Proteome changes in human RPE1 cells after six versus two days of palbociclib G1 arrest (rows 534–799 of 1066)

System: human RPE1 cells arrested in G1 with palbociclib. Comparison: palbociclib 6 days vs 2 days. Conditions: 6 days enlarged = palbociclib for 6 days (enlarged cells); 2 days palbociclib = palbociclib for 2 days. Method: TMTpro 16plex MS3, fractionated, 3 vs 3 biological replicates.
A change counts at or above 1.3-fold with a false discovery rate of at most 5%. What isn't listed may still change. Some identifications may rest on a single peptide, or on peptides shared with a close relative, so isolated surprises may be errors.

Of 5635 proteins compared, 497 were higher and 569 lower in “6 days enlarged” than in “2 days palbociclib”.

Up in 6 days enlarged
Solute carrier family 35 member F6 (SLC35F6): 1.4-fold, 3/3 agree; Protein FAM3C (FAM3C): 1.4-fold, 3/3 agree; Hexokinase-2 (HK2): 1.4-fold, 3/3 agree; Dehydrogenase/reductase SDR family member 7B (DHRS7B): 1.4-fold, 3/3 agree; Transmembrane protein 87B (TMEM87B): 1.4-fold, 3/3 agree; Glycogen phosphorylase, brain form (PYGB): 1.4-fold, 3/3 agree; Beta-hexosaminidase subunit beta (HEXB): 1.4-fold, 3/3 agree; Lysosomal protective protein (CTSA): 1.4-fold, 3/3 agree; Bifunctional 3'-phosphoadenosine 5'-phosphosulfate synthase 2 (PAPSS2): 1.4-fold, 3/3 agree; Endophilin-B1 (SH3GLB1): 1.4-fold, 3/3 agree; Neuron navigator 2 (NAV2): 1.4-fold, 3/3 agree; Death-associated protein kinase 3 (DAPK3): 1.4-fold, 3/3 agree; Calcium-binding and coiled-coil domain-containing protein 1 (CALCOCO1): 1.4-fold, 3/3 agree; Ubiquinol-cytochrome c reductase complex assembly factor 1 (UQCC1): 1.4-fold, 3/3 agree; Phosphoglycerate kinase 2 (PGK2): 1.4-fold, 3/3 agree; Retinol-binding protein 1 (RBP1): 1.4-fold, 3/3 agree; Optineurin (OPTN): 1.4-fold, 3/3 agree; Endonuclease domain-containing 1 protein (ENDOD1): 1.4-fold, 3/3 agree; UL16-binding protein 6 (RAET1L): 1.4-fold, 3/3 agree; Glia-derived nexin (SERPINE2): 1.4-fold, 3/3 agree; MAGUK p55 subfamily member 2 (MPP2): 1.4-fold, 3/3 agree; Protein phosphatase methylesterase 1 (PPME1): 1.4-fold, 3/3 agree; Bcl-2-like protein 13 (BCL2L13): 1.4-fold, 3/3 agree; FHF complex subunit HOOK-interacting protein 2B (FHIP2B): 1.4-fold, 3/3 agree; Mitogen-activated protein kinase kinase kinase 20 (MAP3K20): 1.4-fold, 3/3 agree; Early endosome antigen 1 (EEA1): 1.4-fold, 3/3 agree; Phosphofurin acidic cluster sorting protein 1 (PACS1): 1.4-fold, 3/3 agree; Mitochondrial outer membrane protein SLC25A46 (SLC25A46): 1.4-fold, 3/3 agree.
Nucleobindin-2 (NUCB2): 1.4-fold, 3/3 agree; Endothelin-converting enzyme 1 (ECE1): 1.4-fold, 3/3 agree; Pyridoxal kinase (PDXK): 1.4-fold, 3/3 agree; Surfeit locus protein 4 (SURF4): 1.4-fold, 3/3 agree; Phosphoglucomutase-like protein 5 (PGM5): 1.4-fold, 3/3 agree; Threonylcarbamoyladenosine tRNA methylthiotransferase (CDKAL1): 1.4-fold, 3/3 agree; Glutamine-dependent NAD(+) synthetase (NADSYN1): 1.4-fold, 3/3 agree; NAD-dependent protein deacylase sirtuin-5, mitochondrial (SIRT5): 1.4-fold, 3/3 agree; Cathepsin Z (CTSZ): 1.4-fold, 3/3 agree; Phosphoacetylglucosamine mutase (PGM3): 1.4-fold, 3/3 agree; Integrin alpha-5 (ITGA5): 1.4-fold, 3/3 agree; Cathepsin D (CTSD): 1.4-fold, 3/3 agree; Filamin A-interacting protein 1-like (FILIP1L): 1.4-fold, 3/3 agree; HLA class I histocompatibility antigen, C alpha chain (HLA-C): 1.4-fold, 3/3 agree; 3-hydroxyisobutyrate dehydrogenase, mitochondrial (HIBADH): 1.4-fold, 3/3 agree; Glutathione S-transferase 3, mitochondrial (MGST3): 1.4-fold, 3/3 agree; Protein FAM8A1 (FAM8A1): 1.4-fold, 3/3 agree; Lysosomal Pro-X carboxypeptidase (PRCP): 1.4-fold, 3/3 agree; Tensin-1 (TNS1): 1.4-fold, 3/3 agree; Gamma-glutamyl hydrolase (GGH): 1.4-fold, 3/3 agree; Fructose-bisphosphate aldolase A (ALDOA): 1.4-fold, 3/3 agree; Exocyst complex component 6B (EXOC6B): 1.4-fold, 3/3 agree; Tetratricopeptide repeat protein 13 (TTC13): 1.4-fold, 3/3 agree; Tumor necrosis factor receptor superfamily member 6 (FAS): 1.4-fold, 3/3 agree; Leucyl-cystinyl aminopeptidase (LNPEP): 1.4-fold, 3/3 agree; Phosphatidylserine lipase ABHD16A (ABHD16A): 1.4-fold, 3/3 agree; Zinc finger protein 185 (ZNF185): 1.4-fold, 3/3 agree; Acetyl-coenzyme A synthetase, cytoplasmic (ACSS2): 1.4-fold, 3/3 agree.
Disabled homolog 2 (DAB2): 1.4-fold, 3/3 agree; Filamin-binding LIM protein 1 (FBLIM1): 1.4-fold, 3/3 agree; Leptin receptor gene-related protein (LEPROT): 1.4-fold, 3/3 agree; Sphingolipid delta(4)-desaturase DES1 (DEGS1): 1.4-fold, 3/3 agree; Rab11 family-interacting protein 5 (RAB11FIP5): 1.4-fold, 3/3 agree; Protein FAM162A (FAM162A): 1.4-fold, 3/3 agree; Peroxisomal multifunctional enzyme type 2 (HSD17B4): 1.4-fold, 3/3 agree; UTP--glucose-1-phosphate uridylyltransferase (UGP2): 1.4-fold, 3/3 agree; Trifunctional enzyme subunit alpha, mitochondrial (HADHA): 1.4-fold, 3/3 agree; Lysosomal acid phosphatase (ACP2): 1.4-fold, 3/3 agree; Plasminogen activator inhibitor 2 (SERPINB2): 1.4-fold, 3/3 agree; Actin-binding LIM protein 1 (ABLIM1): 1.4-fold, 3/3 agree; A disintegrin and metalloproteinase with thrombospondin motifs 12 (ADAMTS12): 1.4-fold, 3/3 agree; FERM, ARHGEF and pleckstrin domain-containing protein 2 (FARP2): 1.4-fold, 3/3 agree; Egl nine homolog 1 (EGLN1): 1.4-fold, 3/3 agree; Golgi SNAP receptor complex member 2 (GOSR2): 1.4-fold, 3/3 agree; Ecotropic viral integration site 5 protein homolog (EVI5): 1.4-fold, 3/3 agree; Formin-binding protein 1-like (FNBP1L): 1.4-fold, 3/3 agree; Tumor necrosis factor receptor superfamily member 10D (TNFRSF10D): 1.4-fold, 3/3 agree; Leucine-rich repeat and calponin homology domain-containing protein 4 (LRCH4): 1.4-fold, 3/3 agree; Protein disulfide-isomerase (P4HB): 1.4-fold, 3/3 agree; Annexin A6 (ANXA6): 1.4-fold, 3/3 agree; ADP/ATP translocase 1 (SLC25A4): 1.4-fold, 3/3 agree; Ras-related GTP-binding protein B (RRAGB): 1.4-fold, 3/3 agree; BBSome complex member BBS5 (BBS5): 1.4-fold, 3/3 agree; Trifunctional enzyme subunit beta, mitochondrial (HADHB): 1.4-fold, 3/3 agree; Guanylate kinase (GUK1): 1.4-fold, 3/3 agree; Aldehyde dehydrogenase X, mitochondrial (ALDH1B1): 1.4-fold, 3/3 agree.
Methyl-CpG-binding protein 2 (MECP2): 1.4-fold, 3/3 agree; Paralemmin-1 (PALM): 1.4-fold, 3/3 agree; TSC22 domain family protein 1 (TSC22D1): 1.4-fold, 3/3 agree; Beta-1,4-galactosyltransferase 4 (B4GALT4): 1.4-fold, 3/3 agree; DnaJ homolog subfamily C member 25 (DNAJC25): 1.4-fold, 3/3 agree; PRA1 family protein 3 (ARL6IP5): 1.4-fold, 3/3 agree; Piezo-type mechanosensitive ion channel component 1 (PIEZO1): 1.4-fold, 3/3 agree; PDZ and LIM domain protein 1 (PDLIM1): 1.4-fold, 3/3 agree; Tapasin (TAPBP): 1.4-fold, 3/3 agree; 5'-AMP-activated protein kinase catalytic subunit alpha-1 (PRKAA1): 1.4-fold, 3/3 agree; V-type proton ATPase 116 kDa subunit a 1 (ATP6V0A1): 1.4-fold, 3/3 agree; Very-long-chain (3R)-3-hydroxyacyl-CoA dehydratase 2 (HACD2): 1.4-fold, 3/3 agree; Plakophilin-2 (PKP2): 1.4-fold, 3/3 agree; Protein Hook homolog 2 (HOOK2): 1.4-fold, 3/3 agree; Annexin A5 (ANXA5): 1.4-fold, 3/3 agree; Coiled-coil domain-containing protein 80 (CCDC80): 1.4-fold, 3/3 agree; Dehydrogenase/reductase SDR family member 7 (DHRS7): 1.4-fold, 3/3 agree; 14 kDa phosphohistidine phosphatase (PHPT1): 1.4-fold, 3/3 agree; Transmembrane protein 41B (TMEM41B): 1.4-fold, 3/3 agree; Peroxiredoxin-like 2A (PRXL2A): 1.4-fold, 3/3 agree; Palladin (PALLD): 1.4-fold, 3/3 agree; COMM domain-containing protein 10 (COMMD10): 1.4-fold, 3/3 agree; Receptor expression-enhancing protein 3 (REEP3): 1.4-fold, 3/3 agree; Peroxisomal acyl-coenzyme A oxidase 3 (ACOX3): 1.4-fold, 3/3 agree; Ras-related protein Rab-31 (RAB31): 1.4-fold, 3/3 agree; Calcium/calmodulin-dependent protein kinase type II subunit delta (CAMK2D): 1.4-fold, 3/3 agree; Transmembrane emp24 domain-containing protein 10 (TMED10): 1.4-fold, 3/3 agree; Transmembrane emp24 domain-containing protein 3 (TMED3): 1.4-fold, 3/3 agree.
Bisphosphoglycerate mutase (BPGM): 1.4-fold, 3/3 agree; Calcium uniporter protein, mitochondrial (MCU): 1.4-fold, 3/3 agree; Retinoic acid-induced protein 3 (GPRC5A): 1.4-fold, 3/3 agree; Microtubule-associated serine/threonine-protein kinase 4 (MAST4): 1.4-fold, 3/3 agree; Ubiquitin-conjugating enzyme E2 J1 (UBE2J1): 1.4-fold, 3/3 agree; Protein S100-A13 (S100A13): 1.4-fold, 3/3 agree; Zinc finger protein 48 (ZNF48): 1.3-fold, 3/3 agree; Ras-related protein R-Ras (RRAS): 1.3-fold, 3/3 agree; Heat shock-related 70 kDa protein 2 (HSPA2): 1.3-fold, 3/3 agree; Tripeptidyl-peptidase 1 (TPP1): 1.3-fold, 3/3 agree; Mitochondrial fission 1 protein (FIS1): 1.3-fold, 3/3 agree; Rho guanine nucleotide exchange factor 5 (ARHGEF5): 1.3-fold, 3/3 agree; Retinaldehyde dehydrogenase 3 (ALDH1A3): 1.3-fold, 3/3 agree; Vesicle-fusing ATPase (NSF): 1.3-fold, 3/3 agree; Phosphatidylinositol 5-phosphate 4-kinase type-2 alpha (PIP4K2A): 1.3-fold, 3/3 agree; Arf-GAP with coiled-coil, ANK repeat and PH domain-containing protein 2 (ACAP2): 1.3-fold, 3/3 agree; Syntaxin-binding protein 1 (STXBP1): 1.3-fold, 3/3 agree; Membrane-bound acylglycerophosphatidylinositol O-acyltransferase MBOAT7 (MBOAT7): 1.3-fold, 3/3 agree; Testican-1 (SPOCK1): 1.3-fold, 3/3 agree; Ras-related protein Rab-22A (RAB22A): 1.3-fold, 3/3 agree; Filamin-B (FLNB): 1.3-fold, 3/3 agree.

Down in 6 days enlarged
LYR motif-containing protein 2 (LYRM2): 1.4-fold, 3/3 agree; Proline-rich protein PRCC (PRCC): 1.4-fold, 3/3 agree; Histone H2B type 1-J (H2BC11): 1.4-fold, 3/3 agree; CCHC-type zinc finger nucleic acid binding protein (CNBP): 1.4-fold, 3/3 agree; Tetraspanin-4 (TSPAN4): 1.4-fold, 3/3 agree; SUN domain-containing protein 2 (SUN2): 1.4-fold, 3/3 agree; Cell growth-regulating nucleolar protein (LYAR): 1.4-fold, 3/3 agree; Protein DEK (DEK): 1.4-fold, 3/3 agree; Nucleolar complex protein 4 homolog (NOC4L): 1.4-fold, 3/3 agree; Bromodomain-containing protein 3 (BRD3): 1.4-fold, 3/3 agree; Cyclin-dependent kinases regulatory subunit 2 (CKS2): 1.4-fold, 3/3 agree; Zinc finger MYM-type protein 3 (ZMYM3): 1.4-fold, 3/3 agree; RNA-binding protein 39 (RBM39): 1.4-fold, 3/3 agree; DNA replication licensing factor MCM7 (MCM7): 1.4-fold, 3/3 agree; Queuine tRNA-ribosyltransferase catalytic subunit 1 (QTRT1): 1.4-fold, 3/3 agree; Kinesin-like protein KIFC1 (KIFC1): 1.4-fold, 3/3 agree; BRCA2 and CDKN1A-interacting protein (BCCIP): 1.4-fold, 3/3 agree; Heat shock protein 75 kDa, mitochondrial (TRAP1): 1.4-fold, 3/3 agree; Exosome complex component 10 (EXOSC10): 1.4-fold, 3/3 agree; Gem-associated protein 5 (GEMIN5): 1.4-fold, 3/3 agree; WD repeat-containing protein 55 (WDR55): 1.4-fold, 3/3 agree; Serine hydroxymethyltransferase, mitochondrial (SHMT2): 1.4-fold, 3/3 agree; Nucleolar protein 9 (NOP9): 1.4-fold, 3/3 agree; General transcription factor 3C polypeptide 2 (GTF3C2): 1.4-fold, 3/3 agree.
Transducin beta-like protein 3 (TBL3): 1.4-fold, 3/3 agree; Histone deacetylase complex subunit SAP18 (SAP18): 1.4-fold, 3/3 agree; U3 small nucleolar RNA-associated protein 4 homolog (UTP4): 1.4-fold, 3/3 agree; Heterogeneous nuclear ribonucleoprotein F (HNRNPF): 1.4-fold, 3/3 agree; Replication termination factor 2 (RTF2): 1.4-fold, 3/3 agree; Tetratricopeptide repeat protein 1 (TTC1): 1.4-fold, 3/3 agree; Putative ribosomal RNA-processing protein 7 homolog B (RRP7BP): 1.4-fold, 3/3 agree; Peptidyl-prolyl cis-trans isomerase FKBP5 (FKBP5): 1.4-fold, 3/3 agree; 72 kDa type IV collagenase (MMP2): 1.4-fold, 3/3 agree; Parafibromin (CDC73): 1.4-fold, 3/3 agree; NAD(P)H dehydrogenase [quinone] 1 (NQO1): 1.4-fold, 3/3 agree; Zinc finger and BTB domain-containing protein 38 (ZBTB38): 1.4-fold, 3/3 agree; Probable ATP-dependent RNA helicase DDX5 (DDX5): 1.4-fold, 3/3 agree; ESF1 homolog (ESF1): 1.4-fold, 3/3 agree; Splicing factor, proline- and glutamine-rich (SFPQ): 1.4-fold, 3/3 agree; Structural maintenance of chromosomes protein 1A (SMC1A): 1.4-fold, 3/3 agree; M-phase phosphoprotein 6 (MPHOSPH6): 1.4-fold, 3/3 agree; Putative coiled-coil-helix-coiled-coil-helix domain-containing protein CHCHD2P9, mitochondrial (CHCHD2P9): 1.4-fold, 3/3 agree; Dimethyladenosine transferase 2, mitochondrial (TFB2M): 1.4-fold, 3/3 agree; Ribosome-recycling factor, mitochondrial (MRRF): 1.4-fold, 3/3 agree; Stanniocalcin-2 (STC2): 1.4-fold, 3/3 agree; U1 small nuclear ribonucleoprotein C (SNRPC): 1.4-fold, 3/3 agree; WD repeat-containing protein 36 (WDR36): 1.4-fold, 3/3 agree; GTPase NRas (NRAS): 1.4-fold, 3/3 agree.
rRNA methyltransferase 3, mitochondrial (MRM3): 1.4-fold, 3/3 agree; Phosducin-like protein 3 (PDCL3): 1.4-fold, 3/3 agree; General transcription factor 3C polypeptide 3 (GTF3C3): 1.4-fold, 3/3 agree; Nuclear cap-binding protein subunit 2 (NCBP2): 1.4-fold, 3/3 agree; RNA-binding protein 10 (RBM10): 1.4-fold, 3/3 agree; Small ribosomal subunit protein eS28 (RPS28): 1.4-fold, 3/3 agree; U3 small nucleolar ribonucleoprotein protein MPP10 (MPHOSPH10): 1.4-fold, 3/3 agree; SR-related and CTD-associated factor 4 (SCAF4): 1.4-fold, 3/3 agree; Cilia- and flagella-associated protein 298 (CFAP298): 1.4-fold, 3/3 agree; Serine/arginine-rich splicing factor 3 (SRSF3): 1.4-fold, 3/3 agree; X-ray repair cross-complementing protein 6 (XRCC6): 1.4-fold, 3/3 agree; Uncharacterized protein KIAA1143 (KIAA1143): 1.4-fold, 3/3 agree; HEAT repeat-containing protein 1 (HEATR1): 1.4-fold, 3/3 agree; Negative elongation factor E (NELFE): 1.4-fold, 3/3 agree; Centromere protein V (CENPV): 1.4-fold, 3/3 agree; Progesterone-induced-blocking factor 1 (PIBF1): 1.4-fold, 3/3 agree; Death-inducer obliterator 1 (DIDO1): 1.4-fold, 3/3 agree; Serine/threonine-protein phosphatase 4 regulatory subunit 3A (PPP4R3A): 1.4-fold, 3/3 agree; Protein FAM136A (FAM136A): 1.4-fold, 3/3 agree; Pre-mRNA-splicing factor RBM22 (RBM22): 1.4-fold, 3/3 agree; Mini-chromosome maintenance complex-binding protein (MCMBP): 1.4-fold, 3/3 agree; Pseudouridylate synthase RPUSD2 (RPUSD2): 1.4-fold, 3/3 agree; Heat shock protein HSP 90-beta (HSP90AB1): 1.4-fold, 3/3 agree; GA-binding protein subunit beta-1 (GABPB1): 1.4-fold, 3/3 agree.
Splicing factor 1 (SF1): 1.4-fold, 3/3 agree; Small ribosomal subunit protein eS27 (RPS27): 1.4-fold, 3/3 agree; Translation machinery-associated protein 7 (TMA7): 1.4-fold, 3/3 agree; RNA-binding protein 6 (RBM6): 1.4-fold, 3/3 agree; Stathmin (STMN1): 1.4-fold, 3/3 agree; Growth hormone-inducible transmembrane protein (GHITM): 1.4-fold, 3/3 agree; Tetratricopeptide repeat protein 4 (TTC4): 1.4-fold, 3/3 agree; Protein Red (IK): 1.4-fold, 3/3 agree; Porphobilinogen deaminase (HMBS): 1.4-fold, 3/3 agree; tRNA (adenine(58)-N(1))-methyltransferase non-catalytic subunit TRM6 (TRMT6): 1.4-fold, 3/3 agree; Signal recognition particle 14 kDa protein (SRP14): 1.4-fold, 3/3 agree; Clustered mitochondria protein homolog (CLUH): 1.4-fold, 3/3 agree; mRNA turnover protein 4 homolog (MRTO4): 1.4-fold, 3/3 agree; Ribosome biogenesis protein BMS1 homolog (BMS1): 1.4-fold, 3/3 agree; UDP-glucose 6-dehydrogenase (UGDH): 1.4-fold, 3/3 agree; Cyclic AMP-dependent transcription factor ATF-1 (ATF1): 1.4-fold, 3/3 agree; RNA polymerase-associated protein LEO1 (LEO1): 1.4-fold, 3/3 agree; Peptidyl-prolyl cis-trans isomerase E (PPIE): 1.4-fold, 3/3 agree; DNA topoisomerase 2-beta (TOP2B): 1.4-fold, 3/3 agree; Deoxycytidine kinase (DCK): 1.4-fold, 3/3 agree; CLK4-associating serine/arginine rich protein (CLASRP): 1.4-fold, 3/3 agree; Glutamate-rich WD repeat-containing protein 1 (GRWD1): 1.4-fold, 3/3 agree; Microfibrillar-associated protein 1 (MFAP1): 1.4-fold, 3/3 agree; 28S rRNA (uridine-N(3))-methyltransferase (SPOUT1): 1.4-fold, 3/3 agree.
Chromatin target of PRMT1 protein (CHTOP): 1.4-fold, 3/3 agree; High mobility group protein HMG-I/HMG-Y (HMGA1): 1.4-fold, 3/3 agree; Protein MIX23 (MIX23): 1.4-fold, 3/3 agree; Peptidylprolyl isomerase domain and WD repeat-containing protein 1 (PPWD1): 1.4-fold, 3/3 agree; Gem-associated protein 4 (GEMIN4): 1.4-fold, 3/3 agree; Cystathionine beta-synthase (CBS): 1.4-fold, 3/3 agree; ATP-dependent RNA helicase DDX55 (DDX55): 1.4-fold, 3/3 agree; GTP-binding protein 10 (GTPBP10): 1.4-fold, 3/3 agree; ATP-dependent RNA helicase DDX51 (DDX51): 1.4-fold, 3/3 agree; Intron Large complex component GCFC2 (GCFC2): 1.4-fold, 3/3 agree; NTF2-related export protein 2 (NXT2): 1.4-fold, 3/3 agree; Nucleolar protein 11 (NOL11): 1.4-fold, 3/3 agree; E3 ubiquitin-protein ligase XIAP (XIAP): 1.4-fold, 3/3 agree; Nuclear pore complex protein Nup153 (NUP153): 1.4-fold, 3/3 agree; ATP-dependent RNA helicase DDX54 (DDX54): 1.4-fold, 3/3 agree; Nucleoplasmin-3 (NPM3): 1.4-fold, 3/3 agree; NADPH-dependent diflavin oxidoreductase 1 (NDOR1): 1.4-fold, 3/3 agree; Splicing factor C9orf78 (C9orf78): 1.4-fold, 3/3 agree; RNA polymerase II-associated factor 1 homolog (PAF1): 1.4-fold, 3/3 agree; Multifunctional protein CAD (CAD): 1.4-fold, 3/3 agree; Ribosomal RNA processing protein 36 homolog (RRP36): 1.4-fold, 3/3 agree; SWI/SNF-related matrix-associated actin-dependent regulator of chromatin subfamily B member 1 (SMARCB1): 1.4-fold, 3/3 agree; tRNA (cytidine(32)/guanosine(34)-2'-O)-methyltransferase (FTSJ1): 1.4-fold, 3/3 agree; RNA-binding protein 14 (RBM14): 1.4-fold, 3/3 agree.
Peptidyl-prolyl cis-trans isomerase FKBP4 (FKBP4): 1.4-fold, 3/3 agree; Chromodomain-helicase-DNA-binding protein 4 (CHD4): 1.4-fold, 3/3 agree; Nuclear migration protein nudC (NUDC): 1.4-fold, 3/3 agree; RNA helicase aquarius (AQR): 1.4-fold, 3/3 agree; TOX high mobility group box family member 3 (TOX3): 1.4-fold, 3/3 agree; Phenylalanine--tRNA ligase, mitochondrial (FARS2): 1.4-fold, 3/3 agree; CD166 antigen (ALCAM): 1.4-fold, 3/3 agree; Mediator of RNA polymerase II transcription subunit 23 (MED23): 1.4-fold, 3/3 agree; m7GpppX diphosphatase (DCPS): 1.4-fold, 3/3 agree; Sperm-associated antigen 7 (SPAG7): 1.4-fold, 3/3 agree; Calcium homeostasis endoplasmic reticulum protein (CHERP): 1.4-fold, 3/3 agree; DNA topoisomerase 1 (TOP1): 1.4-fold, 3/3 agree; Cysteine-rich motor neuron 1 protein (CRIM1): 1.4-fold, 3/3 agree.